Homo sapiens CEP152 (Centrosomal protein of 152 kDa) [O94986]

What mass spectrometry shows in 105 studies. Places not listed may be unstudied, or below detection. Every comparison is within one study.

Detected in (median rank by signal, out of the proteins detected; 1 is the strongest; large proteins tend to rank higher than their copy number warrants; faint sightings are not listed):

• KBM-7 cells: rank 2200 of 7500 (1 study)
• MelJuso cells: rank 1600 of 3400 (1 study)
• hCMEC/D3 cells: rank 1600 of 3200 (1 study)
• MO3.13 cells: rank 1100 of 1600 (1 study)
• NALM-6 cells: rank 2600 of 8100 (1 study)
• Caco-2 cells: rank 2000 of 4800 (2 studies, 1000 to 2900)
• D283 Med cells: rank 2900 of 9600 (1 study)
• heart left ventricle: rank 1500 of 2500 (1 study)
• skeletal muscle: rank 2300 of 5100 (1 study)
• OCI-Ly1 cells: rank 2900 of 7900 (1 study)
• JJN-3 cells: rank 3000 of 8400 (1 study)
• HMC3 cells: rank 3100 of 8200 (1 study)
• MM.1S cells: rank 3300 of 8300 (1 study)
• U937 cells: rank 2800 of 6100 (2 studies, 2300 to 3200)
• NCI-H929 cells: rank 3300 of 8500 (1 study)
• K562 cells: rank 3400 of 8100 (3 studies, 1200 to 5100)
• RC-K8 cells: rank 3300 of 7800 (1 study)
• T cells: rank 2800 of 5400 (1 study)
• MDA-MB-231 cells: rank 3500 of 7900 (2 studies, 2700 to 4200)
• SEM cells: rank 3600 of 8100 (1 study)
• HepG2 cells: rank 3500 of 7800 (3 studies, 2900 to 4900)
• 1BR3-hTERT cells: rank 3600 of 7400 (1 study)
• SH-SY5Y cells: rank 4200 of 8400 (5 studies, 1200 to 5100)
• THP-1 macrophages: rank 3900 of 7100 (1 study)
• SUM159PT cells: rank 3900 of 7200 (1 study)
• THP-1 macrophages (Homo sapiens with Vaccinia virus): rank 4000 of 7200 (1 study)
• K029A cells: rank 3900 of 6600 (1 study)
• RCC4 cells: rank 3800 of 6300 (1 study)
• fibroblasts (Homo sapiens with Murine respirovirus): rank 4100 of 7300 (1 study)
• THP-1 cells: rank 3700 of 6000 (1 study)
• fibroblasts: rank 4200 of 7300 (1 study)
• HaCaT cells (Homo sapiens with Human alphaherpesvirus 1): rank 3900 of 5800 (1 study)
• CD34+ hematopoietic stem/progenitor cells: rank 4300 of 7000 (1 study)
• SW1990 cells: rank 4400 of 7000 (1 study)
• MAST109 cells: rank 4900 of 8700 (1 study)
• COR-L24 cells: rank 4900 of 8500 (1 study)
• Mast97 cells: rank 5000 of 8700 (1 study)
• HEK293T cells: rank 5100 of 8800 (2 studies, 3900 to 6200)
• HaCaT cells: rank 4600 of 7100 (2 studies, 3900 to 5200)
• KYSE-270 cells: rank 5000 of 8300 (1 study)
• MEL202 R625G-DEG cells: rank 5000 of 7900 (1 study)
• 1321N1 cells: rank 5800 of 11000 (1 study)
• mesenchymal stem cells: rank 4900 of 7500 (1 study)
• HCT116 cells: rank 5900 of 11000 (1 study)
• CD4+ T cells: rank 5000 of 7700 (1 study)
• LM2 cells: rank 4900 of 7400 (1 study)
• T-ALL cells: rank 5000 of 7500 (1 study)
• GAMG cells: rank 5000 of 7400 (1 study)
• WM239A cells: rank 4900 of 7100 (1 study)
• Jurkat cells: rank 5100 of 7700 (3 studies, 1000 to 5500)
• renal proximal tubular epithelial cells (Homo sapiens with BK polyomavirus): rank 5200 of 7500 (1 study)
• KCNR cells: rank 5600 of 8700 (1 study)
• Huh7 cells: rank 5700 of 9100 (2 studies, 4100 to 7400)
• renal proximal tubular epithelial cells: rank 5200 of 7500 (1 study)
• Flp-In T-REx 293 cells: rank 5500 of 8300 (1 study)
• Merkel cell carcinoma xenograft tumor (Homo sapiens with Mus musculus): rank 6200 of 11000 (1 study)
• A549 cells: rank 5600 of 8100 (2 studies)
• TT cells: rank 5700 of 8100 (1 study)
• HEK293 cells: rank 6000 of 9000 (3 studies, 4700 to 6700)
• HT-1080 cells: rank 6000 of 8900 (1 study)
• prostate cancer cells: rank 6400 of 9600 (1 study)
• SK-MEL-28 cells: rank 7000 of 11000 (1 study)
• MDA-MB-468 cells: rank 7100 of 11000 (1 study)
• embryoid bodies: rank 6700 of 9500 (1 study)
• LS180 cells: rank 7200 of 11000 (1 study)

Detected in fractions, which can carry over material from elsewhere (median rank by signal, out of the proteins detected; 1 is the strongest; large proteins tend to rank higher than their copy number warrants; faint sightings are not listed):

• KE-37 cells, centrosomes: rank 31 of 3000 (1 study)
• U2OS cells, SDS-insoluble fraction: rank 34 of 1000 (1 study)
• H1299 cells, nuclear inclusions: rank 130 of 3300 (1 study)
• MCF-12F cells, mitochondria: rank 520 of 2100 (1 study)
• RPE1 cells, DNA-protein cross-links: rank 550 of 2200 (1 study)
• MDA-MB-231 cells, mitochondria: rank 560 of 2100 (1 study)
• T47D cells, mitochondria: rank 570 of 2100 (1 study)
• fibroblasts, organelles (Homo sapiens with Murine respirovirus): rank 1600 of 6700 (1 study)
• fibroblasts, organelles: rank 1700 of 6700 (1 study)

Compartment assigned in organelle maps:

• mitochondrial membrane (UniProt gives cytoplasm and cytoskeleton): HCC827 cells, NCI-H322 cells
• mitochondrion (UniProt gives cytoplasm and cytoskeleton): NCI-H2009 cells, NCI-H727 cells
• centrosome: HEK293 cells

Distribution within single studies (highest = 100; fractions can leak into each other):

• BT-20 cells 100, SUM149PT cells 88, MDA-MB-157 cells 75, HCC38 cells 74, down to HCC1419 cells 52

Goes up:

• thalidomide-degrader-resistant vs parental, in human A1847 ovarian cancer cells: 2.8x (n=4)
• osteogenic induction for 14 days vs growth medium (day 0), control shRNA cells, in human ASC/TERT1 adipose-derived mesenchymal stem cells carrying a control shRNA vector: 2.7x (n=3)
• EBV infection (2 days) vs uninfected, in primary B cells isolated from human peripheral blood and cultured: 1.6x (n=3)
• EBV infection (4 days) vs uninfected, in primary B cells isolated from human peripheral blood and cultured: 2x (n=3)
• EBV infection (7 days) vs uninfected, in primary B cells isolated from human peripheral blood and cultured: 1.9x (n=3)
• EBV infection (14 days) vs uninfected, in primary B cells isolated from human peripheral blood and cultured: 1.7x (n=3)
• EBV infection (28 days) vs uninfected, in primary B cells isolated from human peripheral blood and cultured: 1.7x (n=3)
• hypoxia (1% O2, 1 week) vs normoxia (21% O2), in human HEK293 wild-type cells: 1.7x (n=3)
• C6L-deleted vs wild-type vaccinia virus infection (12 h), in human HFFF-TERT fibroblasts: 1.3x (n=3)
• MG132 (from 2 h after infection) vs no MG132, in vaccinia virus infection at 12 h, in human HFFF-TERT fibroblasts: 1.5x (n=3)
• narciclasine (24 h) vs DMSO, in human HMC3 microglial cells: 1.6x (n=3)
• day 1 vs day 0 of neuronal differentiation, in H9 human embryonic stem cells differentiating into induced neurons by NGN2 induction: 3.5x (n=2)
• day 2 vs day 0 of neuronal differentiation, in H9 human embryonic stem cells differentiating into induced neurons by NGN2 induction: 2.7x (n=2)
• day 4 vs day 0 of neuronal differentiation, in H9 human embryonic stem cells differentiating into induced neurons by NGN2 induction: 1.6x (n=2)
• day 6 vs day 0 of neuronal differentiation, in H9 human embryonic stem cells differentiating into induced neurons by NGN2 induction: 1.5x (n=2)
• MALAT1 knockdown vs negative control, in human LM3 hepatocellular carcinoma cells: quantified only in MALAT1 knockdown (n=3)
• large cell neuroendocrine carcinoma vs adenocarcinoma, in early-stage non-small cell lung cancer tumours: 1.3x (n=10)
• co-culture with neural progenitor cells vs spheroids alone, in human MCF-7 breast cancer cells FACS-sorted from 3D spheroids: 1.6x (n=4)
• CD44 siRNA knockdown vs control, in human MDA-MB-468 breast cancer cells: 2.4x (n=3)
• 5 uM brequinar (7 days) vs DMSO, in human PaTu-8902 pancreatic cancer cells: 1.3x (n=3)

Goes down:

• vaccinia virus 8 h vs 18 h mock, in human HFFF-TERT fibroblasts: 1.4x (n=3)
• vaccinia virus 12 h vs 18 h mock, in human HFFF-TERT fibroblasts: 1.6x (n=3)
• vaccinia virus 18 h vs 18 h mock, in human HFFF-TERT fibroblasts: 1.8x (n=3)
• serum starvation (0.01% FBS, 1 day) vs complete medium, in proliferative early-passage human IMR90 lung fibroblasts: quantified only in untreated (n=3)
• replicative senescence vs proliferative cells, in human IMR90 lung fibroblasts: 1.5x (n=4)
• replicative senescence vs proliferative, both treated with 8 uM Bortezomib for 4 h, in human IMR90 lung fibroblasts: 1.6x (n=4)
• day 10 vs day 0 of neuronal differentiation, in H9 human embryonic stem cells differentiating into induced neurons by NGN2 induction: 1.4x (n=2)
• palbociclib (7 days) vs DMSO, in serum-containing medium, in human MDA-MB-231 breast cancer cells: 1.7x (n=2)
• palbociclib (7 days) vs DMSO, serum-free medium for the last 24 h, in human MDA-MB-231 breast cancer cells: 1.5x (n=3)
• palbociclib (24 h) vs DMSO, in human MM.1S multiple myeloma cells: 1.3x (n=2)
• E14 (1 µM, 18 h) vs DMSO, in human MM.1S multiple myeloma cells: 1.7x (n=4)
• doxycycline-induced CDS2 knockout vs DMSO vehicle, in human OMM2.5 uveal melanoma cells expressing Cas9 with a doxycycline-inducible CDS2 sgRNA: 1.6x (n=3)
• RMC-7977 (24 h) vs DMSO, in human PANC-1 pancreatic cancer cells: 1.8x (n=3)
• RMC-7977 (168 h) vs DMSO, in human PANC-1 pancreatic cancer cells: 1.8x (n=3)
• 12 h after enzymatic dissociation vs undissociated monolayer, in human induced pluripotent stem cell-derived retinal pigment epithelium monolayers: 2.1x (n=3)
• 6 h recovery vs no recovery after 1.75 mM formaldehyde, wild type, in DNA-cross-linked proteins purified (PxP) from human RPE1 cells: 5.6x (n=3)
• 6 h recovery vs no recovery after 1.75 mM formaldehyde, CSB knockout, in DNA-cross-linked proteins purified (PxP) from human RPE1 cells: 4.1x (n=3)
• differentiation for 10 days vs undifferentiated, wild type, in human SH-SY5Y neuroblastoma cells: 2.2x (n=3)
• hypoxia vs normoxia, both at pH 6.4, in human SW1222 colorectal cancer cells: 1.9x (n=3)
• PMA-differentiated M0 macrophages vs undifferentiated THP-1 monocytes, in PMA-differentiated human THP-1 macrophages vs human THP-1 cells: quantified only in THP-1 monocytes (n=3)

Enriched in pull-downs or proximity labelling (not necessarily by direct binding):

• RAF1 catalytic domain-TurboID vs GFP-TurboID, both amino acid starved for 30 min, in streptavidin pull-downs of biotinylated proteins from human cells with doxycycline-inducible TurboID fusions: 2.1x (n=3)
• PIH1D1 BioID vs EGFP BioID, with FBS, in streptavidin pull-downs of BioID-labelled proteins from human Flp-In T-REx 293 cells: quantified only in PIH1D1 FBS (n=3)
• PIH1D1 BioID vs EGFP BioID, starvation, in streptavidin pull-downs of BioID-labelled proteins from human Flp-In T-REx 293 cells: 2.7x (n=3)
• RPAP3 BioID vs EGFP BioID, with FBS, in streptavidin pull-downs of BioID-labelled proteins from human Flp-In T-REx 293 cells: quantified only in RPAP3 FBS (n=3)
• UXT BioID vs EGFP BioID, with FBS, in streptavidin pull-downs of BioID-labelled proteins from human Flp-In T-REx 293 cells: quantified only in UXT FBS (n=3)
• BirA-ADAR1 p150 EAA mutant vs BirA-GFP, both poly(I:C) treated, in BioID proximity-labeling pull-downs from human Flp-In T-REx 293 cells: quantified only in p150 EAA poly(I:C) (n=3)
• TurboID-PARP7 pull-down vs parental cells without TurboID, in streptavidin pull-downs of biotinylated proteins from human HAP1 cells: quantified only in TurboID-PARP7 (n=3)
• TYK2-TurboID vs TurboID-GFP-NES, no IFN-α2, in streptavidin pull-downs of biotinylated proteins from human MRC-5/hTERT lung fibroblasts expressing TurboID fusions: quantified only in TYK2 0 min (n=3)
• TYK2-TurboID vs TurboID-GFP-NES, both with IFN-α2 for 120 min, in streptavidin pull-downs of biotinylated proteins from human MRC-5/hTERT lung fibroblasts expressing TurboID fusions: quantified only in TYK2 120 min (n=3)
• miniTurbo-mCherry-p62 proximity labelling vs mCherry-p62 without miniTurbo, in streptavidin pull-downs of biotinylated proteins from human RPE1 cells stably expressing mCherry-p62: 2.3x (n=4)
• TurboID-CSN5 with biotin vs without biotin, in streptavidin pull-downs from human RPMI8226 cells expressing TurboID-CSN5: 4.5x (n=3)
• APEX2-ULK1 wild type vs APEX2 alone, both tethered to mitochondria, in APEX2 proximity-labelling streptavidin pull-downs from human U2OS Flp-In T-REx cells expressing mitochondria-anchored FRB-FIS1: 3.3x (n=3)
• APEX2-ULK1-K46I vs APEX2 alone, both tethered to mitochondria, in APEX2 proximity-labelling streptavidin pull-downs from human U2OS Flp-In T-REx cells expressing mitochondria-anchored FRB-FIS1: 4.5x (n=3)

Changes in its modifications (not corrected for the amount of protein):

• S1455 phosphorylation (O94986): 30 min anti-IgM stimulation vs unstimulated, both with DMSO solvent, in human BL-2 Burkitt lymphoma cells: 2.5x higher (n=2)
• S1461 phosphorylation (O94986): tamoxifen-resistant (TAMR) vs parental, both serum-starved and unstimulated, in human MCF7 breast cancer cells: 4.1x lower (n=3)
• S1461 phosphorylation (O94986): cisplatin for 24 h vs untreated, V5-CT45 cells, in human OVCAR5 ovarian cancer cells: 2.7x lower (n=4)
• S1461 phosphorylation (O94986): USP7 inhibitor (4 h) vs untreated, in human retinal pigment epithelial cells: 1.4x lower (n=2)
• S1461 phosphorylation (O94986): DYRK1B-SFB overexpression (doxycycline, 36 h) vs DYRK1B control line, in human RPE1 epithelial cells: 2.3x lower (n=2)
• S1507 phosphorylation (O94986): 10% serum (10 min) vs untreated, in human HaCaT cells: 4.6x lower (n=4)
• S1507 phosphorylation (O94986): 10% serum (10 min) vs untreated, in human ML-1 cells: 3.7x lower (n=4)
• S526 phosphorylation (O94986): 10% serum (10 min) vs untreated, in human HaCaT cells: 6.4x lower (n=4)
• S558 phosphorylation (O94986): 30 min anti-IgM stimulation vs unstimulated, both with DMSO solvent, in human BL-2 Burkitt lymphoma cells: 2.2x higher (n=2)
• T1351 phosphorylation (O94986): DYRK1A(WT)-SFB overexpression vs parental, in human RPE-1 retinal pigment epithelial cells: 3.3x lower (n=4)
• T1351 phosphorylation (O94986): kinase-dead DYRK1A(K188R)-SFB vs wild-type DYRK1A-SFB overexpression, in human RPE-1 retinal pigment epithelial cells: 3.2x higher (n=4)
• T1620 phosphorylation (O94986): 10% serum (10 min) vs untreated, in human DLD-1 cells: 6.3x higher (n=4)